Title: Cysteine synthase (cysK), Citrobacter rodentium [D2TSF2]

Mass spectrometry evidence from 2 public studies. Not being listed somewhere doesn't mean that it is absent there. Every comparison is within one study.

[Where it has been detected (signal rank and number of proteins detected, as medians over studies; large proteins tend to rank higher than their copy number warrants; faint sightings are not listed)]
* colon epithelium (Mus musculus with Citrobacter rodentium)  #3100 of 6300 (1 study)

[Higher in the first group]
* wild-type C. rodentium-attached cells (6 dpi) vs uninfected, in EpCAM+ colonic epithelial cells sorted from distal colon of C57BL/6 mice: 37× (n=3)
* CRM12 C. rodentium-attached cells (6 dpi) vs uninfected, in EpCAM+ colonic epithelial cells sorted from distal colon of C57BL/6 mice: 10× (n=3)
* C. rodentium-attached vs non-attached cells, wild-type infection at 6 dpi, in EpCAM+ colonic epithelial cells sorted from distal colon of C57BL/6 mice: 14× (n=3)
* C. rodentium-attached vs non-attached cells, CRM12 infection at 6 dpi, in EpCAM+ colonic epithelial cells sorted from distal colon of C57BL/6 mice: 4× (n=3)